NDPK2 (Nucleoside diphosphate kinase II, chloroplastic), Arabidopsis thaliana

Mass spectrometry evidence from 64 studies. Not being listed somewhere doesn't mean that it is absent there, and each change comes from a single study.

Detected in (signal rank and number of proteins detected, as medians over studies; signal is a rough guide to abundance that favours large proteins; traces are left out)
• rosette [no. 240 of 3100 (4 studies, 190 to 300)]
• shoot [no. 280 of 4100 (6 studies, 160 to 740)]
• whole plant [no. 430 of 4600 (5 studies, 110 to 630)]
• leaf [no. 370 of 2500 (15 studies, middle half 190 to 490)]
• seedling [no. 490 of 4000 (19 studies, middle half 330 to 640)]
• leaf trichomes [no. 300 of 940 (1 study)]
• seedling (Arabidopsis thaliana with Actinacidiphila bryophytorum) [no. 670 of 2400 (1 study)]
• seedling (Arabidopsis thaliana with Actinacidiphila cocklensis) [no. 700 of 2400 (1 study)]
• seed [no. 1000 of 4600 (2 studies, 780 to 1300)]
• leaf epidermis [no. 1200 of 3700 (1 study)]
• cultured cells [no. 1400 of 4700 (2 studies, 930 to 1900)]
• dry seed [no. 1200 of 2800 (1 study)]
• leaf epidermis (Arabidopsis thaliana with Fusarium graminearum) [no. 1400 of 3600 (1 study)]
• root [no. 1900 of 5700 (6 studies, 940 to 2500)]
• cell suspension culture [no. 2000 of 4800 (1 study)]

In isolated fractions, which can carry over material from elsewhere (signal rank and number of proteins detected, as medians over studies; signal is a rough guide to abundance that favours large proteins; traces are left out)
• leaf apoplast, apoplastic fluid [no. 190 of 1800 (1 study)]
• leaf apoplast, apoplastic fluid (Arabidopsis thaliana with Albugo laibachii) [no. 260 of 2000 (1 study)]
• leaf, soluble fraction [no. 300 of 2000 (2 studies, 150 to 450)]
• leaf apoplast, apoplastic fluid (Arabidopsis thaliana with Albugo candida) [no. 350 of 2000 (1 study)]
• rosette, apoplast [no. 230 of 820 (1 study)]
• leaf, ammonium sulfate fraction [no. 320 of 1300 (1 study)]
• leaf, membranes [no. 400 of 1500 (1 study)]
• seed, monosomes [no. 890 of 6300 (1 study)]
• leaf, cell wall [no. 600 of 2300 (1 study)]
• seed, polysomes [no. 1500 of 6400 (1 study)]

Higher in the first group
• 48 h vs 26 h after imbibition, in seeds of Arabidopsis thaliana Col-0: 2.6-fold (n=3)
• 72 h vs 48 h after imbibition, in seeds of Arabidopsis thaliana Col-0: 3.2-fold (n=3)
• Cvi-0 vs Col-0, imbibed seeds, monosomal fraction, in seeds of Arabidopsis thaliana accession Cvi-0 vs seeds of Arabidopsis thaliana accession Col-0: 2.7-fold (n=3)
• 24 h white light vs 0 h (etiolated), in whole seedlings of Arabidopsis thaliana Col-0 grown 3 days in the dark: 1.7-fold (n=3)
• 72 h white light vs 0 h (etiolated), in whole seedlings of Arabidopsis thaliana Col-0 grown 3 days in the dark: 2.3-fold (n=3)
• 96 h white light vs 0 h (etiolated), in whole seedlings of Arabidopsis thaliana Col-0 grown 3 days in the dark: 2-fold (n=3)
• 100 mM NaCl vs no added NaCl, in culture medium of Arabidopsis thaliana seedlings co-cultivated with Trichoderma harzianum CBS 226.95 in liquid PNM medium: 16-fold (n=3)
• light-grown vs dark-grown, in Arabidopsis thaliana cell suspension cultures: 2-fold (n=4)

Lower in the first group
• phosphate vs phosphate-starved, in Arabidopsis thaliana suspension cell cultures: 1.6-fold (n=4)
• jasmonic acid vs control medium, in chromatin-enriched fraction of 5-day-old etiolated Arabidopsis thaliana Col-0 seedling shoots: quantified only in WT control (n=2)

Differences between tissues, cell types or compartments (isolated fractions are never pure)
• purified trichomes vs trichome-depleted leaf, in Arabidopsis thaliana: 7.9-fold lower (n=4)